argR – Arginine repressor, Bacteroides thetaiotaomicron

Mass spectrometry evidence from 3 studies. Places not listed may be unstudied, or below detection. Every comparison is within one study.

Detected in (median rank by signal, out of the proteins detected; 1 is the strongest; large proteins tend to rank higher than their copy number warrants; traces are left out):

cultured cells (Bacteroides thetaiotaomicron with Agathobacter rectalis) [#990 of 2000 (1 study)]
cultured cells [#1100 of 2000 (3 studies, 630 to 1100)]

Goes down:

BT1221 (G6PDH) deletion vs wild type [whole cells of Bacteroides thetaiotaomicron VPI-5482]: 1.6-fold (n=6)
rokA (glucokinase) deletion vs wild type [whole cells of Bacteroides thetaiotaomicron VPI-5482]: 1.6-fold (n=5)
rokA deletion in ppGpp0 background vs ppGpp0 alone [whole cells of Bacteroides thetaiotaomicron VPI-5482]: 2.1-fold (n=6)